## Maltose/maltodextrin import ATP-binding protein MalK (malK), Escherichia coli

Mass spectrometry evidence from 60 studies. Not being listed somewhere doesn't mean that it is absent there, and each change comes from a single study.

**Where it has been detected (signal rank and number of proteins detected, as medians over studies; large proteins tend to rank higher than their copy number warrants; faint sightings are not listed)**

cultured cells (Escherichia coli with Piromyces finnis) | #230 of 1600 (1 study)
cultured cells (Escherichia coli with Escherichia virus T7) | #460 of 2700 (1 study)
cultured cells | #620 of 1900 (45 studies, middle half 390 to 800)
cultured cells (Escherichia coli with Escherichia phage hildybeyeler) | #700 of 2400 (1 study)
adhered cells | #570 of 1000 (1 study)
biofilm | #820 of 2100 (2 studies, 780 to 860)
biofilm (Proteus mirabilis with Escherichia coli with Enterococcus faecalis) | #3200 of 5700 (1 study)

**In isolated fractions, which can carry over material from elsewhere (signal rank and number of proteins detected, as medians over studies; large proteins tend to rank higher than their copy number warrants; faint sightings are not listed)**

cultured cells, membrane vesicles, gradient fraction 4 | #80 of 2000 (1 study)
cultured cells, membrane vesicles, gradient fraction 5 | #86 of 2000 (1 study)
cultured cells, membrane vesicles, gradient fraction 3 | #80 of 1600 (1 study)
cultured cells, Tris/SDS-soluble fraction | #57 of 650 (1 study)
cultured cells, Tris/Triton X-100-soluble fraction | #65 of 820 (1 study)
cultured cells, membrane vesicles, gradient fraction 6 | #100 of 2000 (1 study)
cultured cells, membranes | #130 of 2000 (1 study)
cultured cells, membrane vesicles, gradient fraction 7 | #130 of 2000 (1 study)
cultured cells, membrane vesicles, gradient fraction 2 | #85 of 760 (1 study)
cultured cells, membrane vesicles, gradient fraction 11 | #160 of 1900 (1 study)
cultured cells, membrane vesicles, gradient fraction 8 | #200 of 2000 (1 study)
cultured cells, membrane vesicles | #180 of 1500 (1 study)
cultured cells, inclusion bodies | #170 of 1100 (1 study)
cultured cells, insoluble fraction | #190 of 1500 (2 studies, 110 to 270)

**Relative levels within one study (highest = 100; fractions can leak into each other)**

fractions of cultured cells: membrane vesicles, gradient fraction 4 100, membrane vesicles, gradient fraction 3 96, membrane vesicles, gradient fraction 5 84, membrane vesicles, gradient fraction 6 68, down to membrane vesicles 41

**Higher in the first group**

pta mutant vs wild type — Escherichia coli cells — 1.6-fold (n=3)
combined ettA, uup, yheS and ybiT deletion vs wild type — Escherichia coli BW25113 total proteome — 1.5-fold (n=2)
periplasmic hGH production (DsbA signal peptide) vs empty vector — Escherichia coli W3110 Δrha cells carrying a rhamnose-inducible expression vector, grown in LB — 1.8-fold (n=3)
periplasmic hGH production (Hbp signal peptide) vs empty vector — Escherichia coli W3110 Δrha cells carrying a rhamnose-inducible expression vector, grown in LB — 1.5-fold (n=3)
periplasmic hGH production (OmpA signal peptide) vs empty vector — Escherichia coli W3110 Δrha cells carrying a rhamnose-inducible expression vector, grown in LB — 1.5-fold (n=3)
K4M-derived strains (cnFDH) vs K4e parent (psFDH), during mevalonate production — formatotrophic engineered Escherichia coli strains carrying a mevalonate pathway plasmid, grown on formate and glucose — 13-fold (n=4)
K4M* strain vs K4e parental strain, during mevalonate production — engineered formatotrophic Escherichia coli K4 strains carrying the mevalonate pathway plasmid — 6.8-fold (n=4)
evolved K4Me1 vs K4e parental strain, during mevalonate production — engineered formatotrophic Escherichia coli K4 strains carrying the mevalonate pathway plasmid — 25-fold (n=4)
evolved K4Me2 vs K4e parental strain, during mevalonate production — engineered formatotrophic Escherichia coli K4 strains carrying the mevalonate pathway plasmid — 13-fold (n=4)
evolved K4Me1 vs K4e parental strain — engineered formatotrophic Escherichia coli K4 strains — quantified only in K4Me1 (n=3)
evolved K4Me2 vs K4e parental strain — engineered formatotrophic Escherichia coli K4 strains — quantified only in K4Me2 (n=3)
0.05 mM IPTG vs no IPTG, phaB plasmid — engineered E. coli strain MX203 cultures — 1.6-fold (n=3)

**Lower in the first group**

dnaKJ deletion vs wild type — Escherichia coli MG1655 cells grown in LB — 4.1-fold (n=2)
dnaKJ and lon deletion vs wild type — Escherichia coli MG1655 cells grown in LB — 8.5-fold (n=2)
CP4-57 prophage deletion vs wild type, both with pMW118 vector — Escherichia coli BW25113 cultures carrying the pMW118 vector — 1.6-fold (n=3)
ssrA deletion vs wild type, both with pMW118 vector — Escherichia coli BW25113 cultures carrying the pMW118 vector — 1.8-fold (n=3)
editing-deficient IleRS vs wild-type IleRS, both with clpB deletion and valine added — Escherichia coli K-12 cells — quantified only in wt Val (n=4)
valine added vs no addition, editing-deficient IleRS with clpB deletion — Escherichia coli K-12 cells — quantified only in ed dclpB blank (n=4)
norvaline added vs no addition, editing-deficient IleRS with clpB deletion — Escherichia coli K-12 cells — 2.3-fold (n=4)
norvaline added vs no addition, editing-deficient IleRS — Escherichia coli K-12 cells — 1.8-fold (n=4)
miaA deletion vs wild type — extraintestinal pathogenic Escherichia coli strain UTI89 grown in LB to mid-log phase — 4.3-fold (n=3)
hfq deletion vs wild type — Escherichia coli K-12 MG1655 cells grown in Gutnick minimal medium and nitrogen-starved for 24 h — 3.1-fold (n=3)
nitroxoline-resistant mutant M7 vs wild type — Escherichia coli ATCC 25922 grown to early stationary phase in Mueller-Hinton broth — 7.3-fold (n=4)
nitroxoline-resistant mutant M10 vs wild type — Escherichia coli ATCC 25922 grown to early stationary phase in Mueller-Hinton broth — quantified only in wild type (n=4)
lon E240K suppressor vs rnpA49 parent, both at 40 C — Escherichia coli K-12 MG1655 cultures — 1.4-fold (n=2)
recA deletion vs wild type, both treated with ciprofloxacin — Escherichia coli ATCC 25922 cultures in LB medium — 4.8-fold (n=6)
recA deletion vs wild type, both treated with ciprofloxacin — Escherichia coli clinical isolate FI14 cultures in LB medium — 9.2-fold (n=6)
tusA deletion vs wild type — Escherichia coli BW25113 cells grown anaerobically in LB with nitrate — 1.8-fold (n=3)
mnmA deletion vs wild type — Escherichia coli BW25113 cells grown anaerobically in LB with nitrate — 2.4-fold (n=3)
glucose plus casamino acids vs glucose only, strain LY177 — Escherichia coli cells grown in M9 minimal medium — 2.1-fold (n=3)
stationary phase (22 h) vs exponential phase (3 h) — Escherichia coli BLR(DE3) cells grown in Luria Bertani broth — 2.3-fold (n=5)

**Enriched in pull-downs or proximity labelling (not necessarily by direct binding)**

RpoB-SPA pull-down vs untagged K12 mock pull-down — anti-FLAG pull-downs from Escherichia coli K12 lysate with TEV elution — 3.8-fold (n=3, technical repeats)
Resc4 pull-down vs column without bait — soluble lysate of Escherichia coli on Ni-NTA columns — 5.2-fold (n=2)